## CHMP4C Charged multivesicular body protein 4C, Chlorocebus sabaeus [A0A0D9RLB1]

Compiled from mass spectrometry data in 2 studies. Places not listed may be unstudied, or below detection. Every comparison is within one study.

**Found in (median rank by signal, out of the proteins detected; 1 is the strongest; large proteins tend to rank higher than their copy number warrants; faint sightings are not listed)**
* Vero E6 cells (Chlorocebus sabaeus with Severe acute respiratory syndrome coronavirus 2): rank 3700 of 6100 (1 study)
* Vero E6 cells: rank 3800 of 6100 (1 study)
* COS-7 cells: rank 5200 of 7900 (1 study)